ALAAT1 (alanine transaminase), Glycine max [I1KHJ4]

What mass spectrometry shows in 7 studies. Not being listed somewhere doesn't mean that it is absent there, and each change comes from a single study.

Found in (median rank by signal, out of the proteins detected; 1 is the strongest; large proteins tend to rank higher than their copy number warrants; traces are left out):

root: rank 180 of 5500 (1 study)
radicle: rank 280 of 3100 (1 study)
alternative protein food: rank 570 of 4300 (1 study)
miso (microbial community with Glycine max): rank 530 of 1200 (1 study)
tofu: rank 570 of 1300 (1 study)
leaf: rank 830 of 1900 (3 studies, 400 to 1100)

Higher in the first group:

low phosphate vs high phosphate [first trifoliate leaves of soybean (Williams 82) seedlings grown hydroponically]: 2.7x (n=3)